## OSJNBb0002J11.18 OSJNBb0002J11.18 protein, Oryza sativa

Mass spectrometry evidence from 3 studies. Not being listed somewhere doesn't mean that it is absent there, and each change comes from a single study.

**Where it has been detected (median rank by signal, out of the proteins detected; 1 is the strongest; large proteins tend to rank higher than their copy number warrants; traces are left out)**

- leaf | rank 4200 of 7700 (2 studies, 3500 to 4900)
- seed | rank 3800 of 6000 (1 study)

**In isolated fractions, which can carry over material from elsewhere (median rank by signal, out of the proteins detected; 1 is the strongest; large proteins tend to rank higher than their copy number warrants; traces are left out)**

- leaf sheath, plasma membrane | rank 190 of 1900 (1 study)